Caenorhabditis elegans ifb-1 (Intermediate filament protein ifb-1) [Q19289]

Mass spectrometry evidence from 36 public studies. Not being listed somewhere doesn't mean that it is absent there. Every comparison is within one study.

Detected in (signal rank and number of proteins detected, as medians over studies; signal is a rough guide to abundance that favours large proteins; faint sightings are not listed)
- young adult; #65 of 3000 (4 studies, 26 to 110)
- whole animal; #110 of 4300 (5 studies, 28 to 340)
- L4 larva; #160 of 3800 (2 studies)
- whole organism; #180 of 3800 (7 studies, 11 to 290)
- whole worm; #150 of 1400 (1 study)
- whole body; #350 of 3300 (10 studies, middle half 200 to 530)
- adult worm; #280 of 2100 (1 study)
- whole body (Caenorhabditis elegans with Salmonella enterica); #130 of 320 (1 study)
- larva; #460 of 3300 (1 study)
- dauer larva; #650 of 3100 (1 study)
- gravid adult; #1400 of 3400 (1 study)

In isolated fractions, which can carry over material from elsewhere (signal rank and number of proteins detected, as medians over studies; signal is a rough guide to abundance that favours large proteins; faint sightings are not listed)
- larva, soluble fraction; #130 of 790 (1 study)
- whole animal, insoluble fraction; #320 of 3900 (1 study)
- whole-animal lysate, soluble fraction; #360 of 4000 (1 study)
- whole animal, polysomes; #380 of 2900 (1 study)
- L4 larva, mitochondria; #910 of 5900 (1 study)

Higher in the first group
- single whole adult Caenorhabditis elegans worms | adult day 10 vs adult day 1 | 1.7-fold (n=10)
- single whole aged Caenorhabditis elegans worms | mobility class C vs mobility class B | 1.5-fold (n=10)
- insoluble protein aggregates from Caenorhabditis elegans | day 6 vs day 0, wild type | 3.4-fold (n=3)
- insoluble fraction of lysate from non-synchronized hsp-17 deletion Caenorhabditis elegans heated at 37 °C | added Sip1 vs no added chaperone | 2.3-fold (n=4)
- whole adult Caenorhabditis elegans worms fed E. coli HT115 | adult day 12 vs adult day 2, both control RNAi | 2.1-fold (n=5)
- whole 4-day-old adult Caenorhabditis elegans EG1285 unc-47p::GFP GABAergic reporter worms | 200 µg/mL silica nanoparticles vs water mock control | 1.7-fold (n=6)

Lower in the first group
- whole day-5 adult Caenorhabditis elegans (smg-1 background strain PD8120) grown at 25°C | D76N β2-microglobulin expression vs control strain | 1.7-fold (n=3)

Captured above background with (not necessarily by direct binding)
- streptavidin pull-downs from L4-stage Caenorhabditis elegans worms grown on OP50 with biotin at 25 C | MSTR-1::TurboID pull-down vs wild-type N2 (no TurboID) | quantified only in MSTR-1 TurboID (n=3)
- anti-GFP pull-downs from Caenorhabditis elegans animals grown in liquid culture | GFP-BBLN-1 pull-down vs GFP alone | quantified only in BBLN-1 bait (n=3)
- TurboID proximity-labelling pull-downs from adult Caenorhabditis elegans | TurboID::PRG-1 pull-down vs TurboID::PIE-1 3'UTR control | 2.6-fold (n=3)
- GFP-Trap pull-downs from mitochondrial fractions of Caenorhabditis elegans day 1 adults | mitoUFD pull-down vs mitoGFP control pull-down | quantified only in mitoUFD bait (n=4)

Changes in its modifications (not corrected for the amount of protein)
- K122 ubiquitination (diGly remnant on lysine) (Q19289): whole day-5 adult Caenorhabditis elegans worms | rpn-6 RNAi vs empty-vector RNAi | 2.6-fold higher (n=3)
- K206 ubiquitination (diGly remnant on lysine) (Q19289): whole day-5 adult Caenorhabditis elegans worms | rpn-6 RNAi vs empty-vector RNAi | 2.2-fold higher (n=3)
- K228 ubiquitination (diGly remnant on lysine) (Q19289): whole day-5 adult Caenorhabditis elegans worms | rpn-6 RNAi vs empty-vector RNAi | 2.5-fold higher (n=3)
- K303 ubiquitination (diGly remnant on lysine) (Q19289): whole day-5 adult Caenorhabditis elegans worms | rpn-6 RNAi vs empty-vector RNAi | 6.3-fold lower (n=3)